**gbf-1 Golgi-specific brefeldin A-resistance guanine nucleotide exchange factor 1 homolog, Caenorhabditis elegans [G5EGS5]**

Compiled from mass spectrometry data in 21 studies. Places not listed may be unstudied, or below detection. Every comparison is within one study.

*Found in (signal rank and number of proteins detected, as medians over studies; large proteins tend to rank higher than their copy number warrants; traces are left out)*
- young adult [rank 960 of 5200 (2 studies, 410 to 1500)]
- whole animal [rank 1300 of 5000 (3 studies, 1300 to 1900)]
- larva [rank 1300 of 3300 (1 study)]
- embryo [rank 1000 of 1900 (1 study)]
- dauer larva [rank 1300 of 3100 (1 study)]
- intestine [rank 1100 of 1800 (1 study)]
- whole organism [rank 1800 of 3800 (5 studies, 1700 to 2400)]
- L4 larva [rank 2700 of 6000 (1 study)]
- whole body [rank 2700 of 5200 (6 studies, 1600 to 3800)]

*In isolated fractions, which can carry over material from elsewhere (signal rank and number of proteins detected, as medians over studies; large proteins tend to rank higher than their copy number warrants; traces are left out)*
- whole animal, insoluble fraction [rank 1100 of 3900 (1 study)]
- L4 larva, mitochondria [rank 1700 of 5900 (1 study)]

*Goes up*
- insoluble fraction of lysate from non-synchronized hsp-17 deletion Caenorhabditis elegans heated at 37 °C | added Hsp16.2 vs no added chaperone | 4x (n=4)
- insoluble fraction of lysate from non-synchronized hsp-17 deletion Caenorhabditis elegans heated at 37 °C | added Sip1 vs no added chaperone | 23x (n=4)

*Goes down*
- whole adult C. elegans worms | day 5 vs day 1 of adulthood, wild type | 1.8x (n=4)

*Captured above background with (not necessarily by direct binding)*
- GFP-Trap pull-downs from Caenorhabditis elegans | GCN-1 pull-down vs N2 control | quantified only in GCN-1 IP (n=3)